== CG5946 (NADH-cytochrome b5 reductase) in Drosophila melanogaster ==

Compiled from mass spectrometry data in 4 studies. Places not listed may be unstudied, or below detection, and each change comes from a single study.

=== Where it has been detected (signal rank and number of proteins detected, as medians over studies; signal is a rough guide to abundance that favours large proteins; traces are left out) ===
  whole body [rank 560 of 3100 (1 study)]
  embryo [rank 660 of 1600 (1 study)]
  female reproductive tract [rank 730 of 1700 (1 study)]
  male accessory gland [rank 1000 of 1500 (1 study)]

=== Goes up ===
  salm knockdown vs wild type — indirect flight muscles of adult Drosophila melanogaster — 1.4x (n=2)

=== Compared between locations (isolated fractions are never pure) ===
  jump muscle vs flight muscle — Drosophila melanogaster — 2x lower (n=2)